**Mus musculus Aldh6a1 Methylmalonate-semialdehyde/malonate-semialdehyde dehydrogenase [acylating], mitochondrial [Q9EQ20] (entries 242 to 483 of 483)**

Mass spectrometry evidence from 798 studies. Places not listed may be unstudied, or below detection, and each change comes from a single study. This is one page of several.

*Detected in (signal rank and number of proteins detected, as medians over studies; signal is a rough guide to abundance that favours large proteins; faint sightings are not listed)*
• Neuro-2a cells [no. 2600 of 7200 (2 studies, 2400 to 2800)]
• N9 microglia [no. 2500 of 6300 (1 study)]
• macrophages [no. 2300 of 5500 (2 studies, 1600 to 3000)]
• anterior presomitic mesoderm [no. 2700 of 7500 (1 study)]
• tenocytes [no. 2500 of 6200 (1 study)]
• spermatocytes [no. 2700 of 7000 (1 study)]
• activated CD4+ T cells [no. 2200 of 4600 (2 studies, 1900 to 2500)]
• CD4+ T cells [no. 2700 of 7100 (5 studies, 1500 to 5500)]
• embryonic stem cells [no. 2400 of 5300 (20 studies, middle half 1900 to 2600)]
• primary myoblasts [no. 2500 of 6000 (1 study)]
• NSC-34 cells [no. 2600 of 6300 (1 study)]
• posterior presomitic mesoderm [no. 2800 of 7400 (1 study)]
• MIN6 cells [no. 3100 of 8300 (1 study)]
• naive CD4+ T cells [no. 2200 of 4200 (2 studies, 1700 to 2600)]
• hematopoietic progenitor cells [no. 2700 of 6600 (1 study)]
• granulosa cells [no. 1900 of 3200 (1 study)]
• bone marrow-derived dendritic cells (Mus musculus with Murine coronavirus) [no. 1700 of 2600 (1 study)]
• RAW264.7 cells [no. 1800 of 2800 (1 study)]
• AML cells [no. 2600 of 5600 (1 study)]
• somites [no. 3100 of 7500 (1 study)]
• Hoxb8-derived macrophages [no. 2600 of 5100 (2 studies, 2300 to 2900)]
• immortalized bone marrow-derived macrophages [no. 2000 of 3200 (2 studies, 2000 to 2100)]
• preMegE bone marrow progenitors [no. 2400 of 4200 (1 study)]
• cerebrospinal fluid [no. 1900 of 2800 (1 study)]
• Ba/F3 cells [no. 2600 of 4900 (1 study)]
• preCFU-E bone marrow progenitors [no. 2400 of 4400 (1 study)]
• spinal cord macrophages [no. 3500 of 8400 (1 study)]
• LM3 cells [no. 2900 of 5800 (1 study)]
• retinal progenitor cells [no. 2700 of 4700 (1 study)]
• alveolar macrophages [no. 2500 of 4000 (1 study)]
• B cells [no. 3300 of 6800 (2 studies, 3200 to 3400)]
• C2C12 cells [no. 3200 of 6100 (2 studies, 2500 to 3800)]
• fetal liver HSPCs [no. 2500 of 3800 (1 study)]
• neocortex [no. 3000 of 5100 (1 study)]
• iKras PDAC cells [no. 3000 of 5100 (1 study)]
• spleen B cells [no. 3300 of 5900 (2 studies, 2800 to 3700)]
• small cell lung cancer cells [no. 3400 of 5700 (1 study)]
• BV-2 cells [no. 4100 of 8100 (1 study)]
• IMG microglial cells [no. 4100 of 7700 (2 studies, 3800 to 4300)]
• MH22a cells [no. 3700 of 6300 (1 study)]
• pancreatic cancer cells [no. 3900 of 7100 (1 study)]
• bone marrow inflammatory monocytes [no. 3800 of 6700 (1 study)]
• LLC cells [no. 3500 of 5500 (1 study)]
• hepatoma cells [no. 4400 of 8600 (1 study)]
• blood myeloid cells [no. 4100 of 6000 (1 study)]

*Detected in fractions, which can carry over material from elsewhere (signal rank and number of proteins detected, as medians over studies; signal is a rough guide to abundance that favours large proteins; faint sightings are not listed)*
• kidney tubular epithelial cells, mitochondria [no. 8 of 1400 (1 study)]
• kidney, mitochondria [no. 8 of 1100 (2 studies, 5 to 12)]
• kidney, nuclear extract [no. 29 of 7200 (1 study)]
• liver, extracellular matrix [no. 26 of 2800 (1 study)]
• kidney, extracted fraction [no. 24 of 2300 (1 study)]
• liver, mitochondria [no. 28 of 1600 (9 studies, middle half 19 to 44)]
• liver, nuclear extract [no. 61 of 6500 (1 study)]
• liver, cytoplasm [no. 62 of 6600 (1 study)]
• primary hepatocytes, insoluble fraction [no. 44 of 2200 (1 study)]
• brown adipose tissue, mitochondria [no. 36 of 1100 (7 studies, 27 to 52)]
• brown adipocytes, mitochondria [no. 71 of 3200 (1 study)]
• gastrocnemius muscle, soluble fraction [no. 150 of 4300 (1 study)]
• heart left ventricle, soluble fraction [no. 160 of 3800 (1 study)]
• liver, membranes [no. 160 of 3500 (1 study)]
• lung, extracellular vesicles [no. 170 of 3600 (1 study)]
• skeletal muscle, mitochondria [no. 80 of 680 (2 studies, 66 to 95)]
• liver, extracellular vesicles [no. 120 of 1400 (1 study)]
• heart, mitochondria [no. 110 of 990 (14 studies, middle half 78 to 130)]
• brain, mitochondria [no. 170 of 2400 (3 studies, 120 to 410)]
• heart, membranes [no. 220 of 3800 (2 studies, 190 to 250)]
• skeletal muscle, cytosol [no. 140 of 1500 (1 study)]
• lung, nuclear extract [no. 320 of 7400 (1 study)]
• striatum, synaptic mitochondria [no. 120 of 1000 (1 study)]
• heart, decellularized extracellular matrix [no. 200 of 2600 (1 study)]
• mesothelial cells, membranes [no. 370 of 6000 (1 study)]
• cerebral cortex, synaptosomes [no. 400 of 6400 (2 studies, 340 to 460)]
• skeletal muscle, soluble fraction [no. 290 of 3100 (1 study)]
• cerebral cortex, synaptic membranes [no. 180 of 1100 (1 study)]
• urinary bladder, integral membranes [no. 230 of 1800 (1 study)]
• lung, soluble fraction [no. 240 of 1900 (1 study)]
• cerebral cortex, synaptoneurosomes [no. 410 of 5500 (2 studies, 230 to 580)]
• synaptosomes [no. 280 of 2300 (2 studies, 210 to 340)]
• brain microvessels, microvascular fragments [no. 580 of 9100 (1 study)]
• lung, insoluble fraction [no. 290 of 2000 (1 study)]
• kidney, integral membranes [no. 280 of 1700 (1 study)]
• hippocampus, P2 membrane fraction [no. 360 of 2900 (1 study)]
• hippocampus, synaptosomes [no. 460 of 3900 (6 studies, 350 to 1100)]
• retina, membranes [no. 490 of 4200 (1 study)]
• skeletal muscle, integral membranes [no. 250 of 1100 (1 study)]
• triceps brachii muscle, soluble fraction [no. 210 of 720 (1 study)]
• small intestinal epithelial cells, membranes [no. 620 of 6400 (1 study)]
• striatum, synaptosomes [no. 680 of 7800 (1 study)]
• gonadal white adipocytes, culture medium [no. 670 of 6900 (1 study)]
• striatum, synaptic membranes [no. 460 of 3000 (1 study)]
• brain, synaptoneurosomes [no. 550 of 4300 (1 study)]
• prefrontal cortex, synaptic membranes [no. 480 of 3100 (1 study)]
• lung, integral membranes [no. 410 of 2200 (1 study)]
• inferior colliculus, synaptosome-enriched P2 fraction [no. 630 of 4700 (1 study)]
• liver, nucleus [no. 480 of 2800 (1 study)]
• brain, membranes [no. 570 of 3700 (4 studies, 140 to 760)]
• hippocampus, FACS-sorted mossy fiber synaptosomes [no. 480 of 2400 (1 study)]
• cerebellum, synaptic membranes [no. 550 of 3000 (1 study)]
• striatum synaptosomes, synaptosomes [no. 500 of 2500 (1 study)]
• hippocampus, synaptic membranes [no. 580 of 2900 (1 study)]
• liver, post-nuclear supernatant [no. 700 of 3800 (1 study)]
• hippocampus, cytosol [no. 1000 of 7800 (1 study)]
• brain, synaptic vesicles [no. 700 of 3100 (1 study)]
• bone marrow, membranes [no. 1200 of 8500 (1 study)]
• primary myoblasts, cytoplasm [no. 870 of 3800 (1 study)]
• primary hepatocytes, culture medium [no. 780 of 2900 (1 study)]
• frontal cortex, synaptosomes [no. 790 of 2800 (1 study)]
• pancreas, soluble fraction [no. 950 of 4000 (1 study)]
• hepatic stellate cells, membranes [no. 1000 of 3900 (1 study)]
• cerebral cortex, cytosol [no. 1500 of 8200 (1 study)]
• brain and spinal cord, myelin [no. 1200 of 4400 (1 study)]

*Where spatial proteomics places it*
• mitochondrion [cortical neurons, primary neurons, liver, E14TG2a cells]

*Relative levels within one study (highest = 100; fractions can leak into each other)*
• kidney mitochondria 100, liver mitochondria 60, brown adipose tissue mitochondria 31, heart mitochondria 19
• right ventricle 100, left ventricle 94, right atrium 35, left atrium 34
• mesangial cells 100, podocytes 83, glomerular endothelial cells 40
• kidney 100, liver 72, heart 50, lung 46, down to spleen 32
• kidney 100, liver 57, brain 23
• kidney 100, lung 15, spleen 1, thymus 1
• microglia 100, cultured microglia 27, BV-2 cells 6
• kidney 100, liver 54, brain 14
• kidney 100, heart 75, gonadal adipose tissue 58, subcutaneous white adipose tissue 43, down to bone marrow 3
• sciatic nerve 100, dorsal spinal cord 47, dorsal root ganglion 34, paw skin 25
• fractions of 4T1 cells: blebbisomes 100, 2800 g pellet 19, motile vesicles 19, large extracellular vesicles 12

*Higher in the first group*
• quizartinib (24 h) vs untreated — mouse Ba/F3 cells expressing FLT3-ITD with the insertion in the juxtamembrane domain — 2.2× (n=4)
• quizartinib (24 h) vs untreated — mouse Ba/F3 cells expressing FLT3-ITD with the insertion in the tyrosine kinase domain — 2× (n=4)
• L-carnitine vs none, both under mTOR inhibitor for 2 days — single pre-implantation mouse embryos — 1.7× (n=5)
• LPS plus dexamethasone vs LPS alone (24 h) — bone marrow-derived macrophages differentiated in vitro with M-CSF from C57BL/6J mice — 1.7× (n=4)
• 4 weeks vs 1 week of age — brain of C57BL/6J mice — 2.4× (n=9)
• Zbed6 knockout vs wild type — C2C12 mouse myoblast cells — 1.8×
• PD184352 (2 uM) vs no inhibitor, both GP33-stimulated for 24 h — CD8 T cells sorted from lymph nodes of P14 TCR-transgenic mice after in vitro peptide stimulation — 1.5× (n=3)
• Cstb knockout vs wild type — cerebellar synaptosomes of postnatal day 14 mice — 1.5× (n=5)
• CYLD-deficient vs wild-type, day 3 of reprogramming — mouse embryonic fibroblasts and early iPSC colonies during reprogramming with Yamanaka factors — 1.7× (n=3)
• CYLD-deficient vs wild-type, day 4 of reprogramming — mouse embryonic fibroblasts and early iPSC colonies during reprogramming with Yamanaka factors — 1.7× (n=3)
• PD0325901 only (CHIR99021 withdrawn) for 3 days vs 2iL — mouse E14Tg2a embryonic stem cells — 1.6× (n=3)
• mTOR inhibitor (24 h) vs untreated — mouse E14 embryonic stem cells — 1.9× (n=3)
• mTOR inhibitor (48 h) vs untreated — mouse E14 embryonic stem cells — 2.5× (n=3)
• Ctu1 knockout vs control, both with 50 nM rapamycin — mouse EPP2 pancreatic cancer cells with doxycycline-induced Cas9 — 1.6× (n=5)
• Elp3 knockout vs control, both with 50 nM rapamycin — mouse EPP2 pancreatic cancer cells with doxycycline-induced Cas9 — 1.7× (n=5)
• 50 nM rapamycin (40 h) vs DMSO in Ctu1 knockout cells — mouse EPP2 pancreatic cancer cells with doxycycline-induced Cas9 — 2.4× (n=5)
• 50 nM rapamycin (40 h) vs DMSO in Elp3 knockout cells — mouse EPP2 pancreatic cancer cells with doxycycline-induced Cas9 — 2.6× (n=5)
• differentiated enterocyte-like state (Wnt inhibition with IWP-2) vs crypt-like state (Wnt stimulation with CHIR99021) — mini-gut organoids grown from mouse Lgr5+ intestinal stem cells in Matrigel — 3.7× (n=3)
• differentiated (Wnt inhibition, IWP-2) vs crypt-like (Wnt stimulation, CHIR99021) — mini-gut organoids grown in Matrigel from mouse Lgr5+ intestinal stem cells — 3.8× (n=3)
• 4 weeks vs 1 week of age — kidney of C57BL/6J mice — 4.1× (n=10)
• Slc33a1 knockout with empty vector vs Slc33a1 cDNA add-back — Slc33a1 knockout KPK mouse lung cancer cells — 1.6× (n=3)
• NPLC0393 vs no NPLC0393, both with CCl4 — liver of male C57BL/6 mice — 1.4× (n=3)
• IMT vs vehicle, both on a chow diet — liver tissue of adult male C57BL/6N mice on a chow diet — 1.5× (n=3)
• IMT vs vehicle, both on a high-fat diet — liver tissue of adult male C57BL/6N mice on a high-fat diet — 1.6× (n=3)
• 4 weeks vs 1 week of age — liver of C57BL/6J mice — 2.2× (n=10)
• p62 T352A knock-in vs p62 wild type, both with hepatocyte Atg7 knockout — cytoplasmic fraction of livers from 3-month-old C57BL/6 mice — 1.7×
• 4F mini-oocytes (day 21) vs in vivo fully grown oocytes — oocyte-like cells (mini-oocytes) induced in culture from mouse embryonic stem cells vs fully grown oocytes collected from ovaries of mice — 2.6× (n=3)
• E15.5 vs E14 — neocortex lysate of CD-1 mice — 1.6× (n=3)
• 24 h 2D culture of primary hepatocytes vs whole liver — primary hepatocytes isolated from liver of adult male C57BL/6NTac mice and 2D-cultured vs liver of adult male C57BL/6NTac mice — 2.8× (n=8)
• ERK inhibitor (24 h) vs DMSO — primary myoblasts isolated from mouse gastrocnemius muscle and expanded in culture — 1.6× (n=3)
• cligosiban vs vehicle gel, both with imiquimod — back skin of adult mice — 1.5× (n=6)
• zygotene vs leptotene spermatocytes — sorted male germ cells from mouse testis — 2.9× (n=3)
• cold (5 °C) vs thermoneutral (30 °C), 3 weeks — subcutaneous white adipose tissue of male C57BL/6J mice — 1.7× (n=5)
• NHWD870 (4 mg/kg, 3 weeks) vs untreated — testis of six-week-old male C57 mice — 1.3× (n=3)

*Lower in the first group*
• Lactobacillus reuteri lysate vs untreated, day 8 of differentiation — 3T3-L1 adipocytes differentiated in culture — 2.8× (n=4)
• TLR9 ligand added vs none, in wild-type B cells stimulated with anti-IgM and anti-CD40 — splenic CD23+ B cells from mice, purified and stimulated in vitro — 1.3× (n=4)
• anti-CD40 + IL-4 (40 h) vs naive — B cells purified from lymph nodes of adult C57BL/6 mice — 1.7× (n=3)
• anti-IgM (40 h) vs naive — B cells purified from lymph nodes of adult C57BL/6 mice — 1.8× (n=3)
• anti-IgM + anti-CD40 (40 h) vs naive — B cells purified from lymph nodes of adult C57BL/6 mice — 2.5× (n=3)
• anti-IgM + anti-CD40 + IL-4 (40 h) vs naive — B cells purified from lymph nodes of adult C57BL/6 mice — 2× (n=3)
• anti-IgM + IL-4 (40 h) vs naive — B cells purified from lymph nodes of adult C57BL/6 mice — 1.8× (n=3)
• cold (6 °C) for 7 days vs thermoneutrality (30 °C) — crude mitochondrial fraction from brown adipose tissue of adult mice — 1.8× (n=3)
• germline Ucp1 knockout vs wild type — brown adipose tissue of adult mice — 1.3× (n=8)
• CD3/CD28 activation for 48 h vs non-stimulated, empty vector — primary CD4+ T cells from mice transduced with an empty vector — 1.7× (n=4)
• CD3/CD28 stimulation for 48 h vs not stimulated, Foxk1 knockout — CD8+ T cells from wild-type mice — 3.3× (n=4)
• neonatal vs normal-hearing adult — cochleae of male BALB/c mice vs cochleae of adult male BALB/c mice — 2.4× (n=3)
• epithelial Dhps deletion vs floxed control, both infected with Citrobacter rodentium — isolated colonic epithelial cells of mice — 1.8× (n=3)
• wild-type C. rodentium-attached cells (6 dpi) vs uninfected — EpCAM+ colonic epithelial cells sorted from distal colon of C57BL/6 mice — 2.5× (n=3)
• CRM12 C. rodentium-attached cells (6 dpi) vs uninfected — EpCAM+ colonic epithelial cells sorted from distal colon of C57BL/6 mice — 1.9× (n=3)
• 48 h of epiblast-like cell induction vs untreated — mouse embryonic stem cells (E14TG2a) differentiated towards epiblast-like cells — 1.9× (n=4)
• 72 h of epiblast-like cell induction vs untreated — mouse embryonic stem cells (E14TG2a) differentiated towards epiblast-like cells — 2.1× (n=4)
• epiblast-like stem cells (72 h) vs 2iL ground state — mouse E14Tg2a embryonic stem cells — 1.6× (n=3)
• epiblast-like cells (48 h differentiation) vs naive embryonic stem cells, both wild type — epiblast-like cells differentiated for 48 h from mouse J1 embryonic stem cells vs naive mouse J1 embryonic stem cells cultured in 2i/LIF — 2.8× (n=3)
• 8 weeks high-fat diet vs 8 weeks regular chow — epididymal visceral white adipose tissue of mice — 6.9× (n=5)
• 4 weeks high-fat diet then 4 weeks chow vs 8 weeks regular chow — epididymal visceral white adipose tissue of mice — 5.6× (n=5)
• 48 h vs 0 h — mouse embryonic stem cell-derived gastruloids — 1.7× (n=3)
• 72 h vs 0 h — mouse embryonic stem cell-derived gastruloids — 2.4× (n=3)
• 96 h vs 0 h — mouse embryonic stem cell-derived gastruloids — 2.3× (n=3)
• 120 h vs 0 h — mouse embryonic stem cell-derived gastruloids — 1.9× (n=3)
• Bud23 knockout (Mck-Cre) vs Cre-negative littermate control — hearts of 26-day-old Bud23 fl/fl mice — 2.3× (n=3)
• Ssbp1 knockout vs control — ultrapure mitochondria isolated from hearts of 17-week-old mice — 1.9× (n=5)
• cardiac-specific Cox10 knockout vs wild type — heart of young mice — 1.6× (n=5)
• Tfam knockout vs control — Percoll-purified mitochondria from hearts of mice — 2.3× (n=2)
• Mterf4 knockout vs control — Percoll-purified mitochondria from hearts of mice — 2.4× (n=4)
• Lrpprc knockout vs control — Percoll-purified mitochondria from hearts of mice — 2.5× (n=3)
• Barth syndrome model vs wild type, both given solvent — heart tissue of mice — 2.3× (n=3)
• AAV wild-type Rbm20 vs PBS, in wild-type mice — hearts of mice — 1.6× (n=4)
• Rbm20-R636Q homozygous (DCM) vs wild type, both given PBS — hearts of mice — 1.8× (n=4)
• Rbm20 P635L knock-in vs wild type — NP-40 soluble fraction of left ventricles of 14-17 week old mice — 1.8× (n=6)
• Rbm20 R636Q knock-in vs wild type — NP-40 soluble fraction of left ventricles of 14-17 week old mice — 2.2× (n=6)
• LPS (6 h) vs untreated — immortalized mouse macrophages (wild type) — 5.3× (n=3)
• wild-type Citrobacter rodentium infection vs uninfected — intestinal epithelial cells isolated from the colon of mice — 2.1× (n=2)
• unilateral ureteral obstruction vs sham operation — kidney of adult mice — 7× (n=5)
• liver-specific Uox knockout vs control — kidney of mice with hepatocyte-specific Uox deletion and control mice — 1.6× (n=6)
• DEN-induced tumor vs nontumor tissue of DEN-treated mice — mitochondria isolated from liver of adult C3H/HeJ mice — 1.8× (n=9)
• Apc/Smad4 intestinal cancer cachexia vs wild-type littermates, females — liver of C57BL/6N-background mice — 1.3× (n=2)
• Apc/Smad4 intestinal cancer cachexia vs wild-type littermates, males — liver of C57BL/6N-background mice — 1.5× (n=2)
• SEKI melanoma xenograft cachexia vs tumour-free controls, females — liver of BALB/c nude mice — 1.5× (n=2)
• SEKI melanoma xenograft cachexia vs tumour-free controls, males — liver of BALB/c nude mice — 1.3× (n=2)
• CCl4 vs olive oil control — liver of male C57BL/6 mice — 1.6× (n=3)
• MYC-driven hepatocellular carcinoma (MYC on) vs normal liver (MYC off) — liver of LAP-tTA/tetO-MYC mice — 8.9× (n=9)
• advanced NASH (fibrotic) vs normal — liver of mice — 1.5× (n=8)
• hepatocyte-specific Atg7 knockout vs control — cytoplasmic fraction of livers from 3-month-old C57BL/6 mice — 2×
• hepatocyte Atg7 knockout with p62 S351A vs control — cytoplasmic fraction of livers from 3-month-old C57BL/6 mice — 1.5×
• bleomycin-induced fibrosis at day 28 vs healthy day 0 — lung tissue of mice — 1.7× (n=4)
• bleomycin vs saline, in Vcan heterozygous mice — lung tissue of mice — 1.6× (n=3)
• bleomycin (21 days) vs PBS, in wild type — lung of adult C57BL/6J mice — 1.5× (n=3)
• IgE and IL-33 vs untreated — cultured primary mouse mast cells — 1.6× (n=4)
• IFN-γ and LPS (24 h) vs untreated — mouse RAW264.7 macrophage cell line — 2.5× (n=3, technical repeats)
• Pkp2 conditional knockout vs control — right ventricle of mice — 2× (n=5)
• high-fat diet, L-NAME and chronic hypoxia vs standard chow diet — right ventricle of adult mice — 1.5× (n=4)
• proximal tubule megalin deletion vs Cre-negative control, before cardiac arrest and CPR — 24 h urine collections from adult LRP2(fl/fl);apoE-Cre mice — 3.5× (n=2)
• high-fat diet vs control diet — visceral white adipose tissue of adult male C57BL/6 mice — 2.2× (n=6)
• high-fat diet in low responders vs control diet — visceral white adipose tissue of adult male C57BL/6 mice — 2.2× (n=6)

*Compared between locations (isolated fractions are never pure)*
• MDVs vs parental mitochondria, PINK1 wild-type — Mus musculus brain — 12× lower (n=3)
• MDVs vs parental mitochondria, PINK1 knockout — Mus musculus brain — 4.1× lower (n=3)
• isolated brain endothelial cells vs full brain tissue — Mus musculus — 2.5× higher (n=4)
• cTECs vs mTECs — Mus musculus — 1.6× higher (n=3)
• BFP-positive vs reporter-negative cells — FACS-sorted cells from mouse embryonic stem cell-derived gastruloids — 1.8× higher (n=3)
• heart vs skeletal muscle — Mus musculus — 1.3× higher (n=4)
• kidney vs liver — Mus musculus mitochondria — 1.7× higher (n=5)
• kidney vs brain — Mus musculus — 4.3× higher (n=2)
• kidney vs brain — Mus musculus — 7.1× higher (n=2)
• kidney vs liver, ZT4 — Mus musculus nuclear extract — 1.7× higher (n=3)
• kidney vs liver, ZT7 — Mus musculus nuclear extract — 3.2× higher (n=3)
• abscess vs cortex, 4 days post infection — Mus musculus — 4.2× lower (n=3)
• abscess vs cortex, 10 days post infection — Mus musculus — 14× lower (n=2)
• left atrium vs left ventricle — heart tissue of mice — 2.6× lower (n=3)
• liver vs heart — Mus musculus mitochondria — 2.9× higher (n=5)
• liver vs kidney — Mus musculus — 1.4× lower (n=4)
• liver vs brain — Mus musculus — 2.5× higher (n=2)
• liver vs brain — Mus musculus — 3.9× higher (n=2)
• lung vs kidney — Mus musculus — 7.7× lower (n=3)
• lung vs liver, ZT7 — Mus musculus nuclear extract — 2.1× lower (n=3)
• lung vs liver, ZT10 — Mus musculus nuclear extract — 11× lower (n=3)
• mesangial cells vs endothelial cells — Mus musculus — 2.5× higher (n=5)
• sorted mast cells vs total peritoneal exudate cells — Mus musculus — 1.7× higher (n=6)
• podocytes vs endothelial cells — Mus musculus — 2× higher (n=5)
• right atrium vs right ventricle — heart tissue of mice — 2.9× lower (n=3)

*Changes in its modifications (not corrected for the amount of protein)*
• T522 and/or S524 phosphorylation (Q9EQ20): dexamethasone vs untreated, both insulin-stimulated — mouse 3T3-L1 adipocytes differentiated in culture — 1.6× higher (n=4)